## Arabidopsis thaliana GALS1, Galactan beta-1,4-galactosyltransferase GALS1

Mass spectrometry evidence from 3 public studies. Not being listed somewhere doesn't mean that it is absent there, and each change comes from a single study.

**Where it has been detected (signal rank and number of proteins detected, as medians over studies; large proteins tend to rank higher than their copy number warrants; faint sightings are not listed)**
* whole plant [#5900 of 10000 (1 study)]

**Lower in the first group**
* leaves of mature rosette of Arabidopsis thaliana | ciaf1-1 mutant vs wild type Col-0 | 1.4x (n=2)
* seeds of Arabidopsis thaliana accession Cvi-0 | imbibed (48 h) vs after-ripened seeds, monosomal fraction | 3.4x (n=3)